# gcs1 (Glutamate--cysteine ligase) in Schizosaccharomyces pombe

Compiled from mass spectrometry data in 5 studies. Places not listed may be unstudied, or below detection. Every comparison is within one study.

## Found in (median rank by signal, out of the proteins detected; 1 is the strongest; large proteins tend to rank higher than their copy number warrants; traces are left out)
- cultured cells: rank 630 of 1800 (4 studies, 500 to 940)

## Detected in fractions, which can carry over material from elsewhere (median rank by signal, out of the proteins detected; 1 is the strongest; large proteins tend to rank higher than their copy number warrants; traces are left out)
- cultured cells, culture medium: rank 820 of 2800 (1 study)

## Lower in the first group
- fission yeast p41-nmt1:slp1 cells grown in EMM; thiamine (5 h, slp1 repression) vs 0 h: 1.8x (n=4)
- fission yeast p41-nmt1:slp1 cells grown in EMM; thiamine (6 h, slp1 repression) vs 0 h: 1.5x (n=4)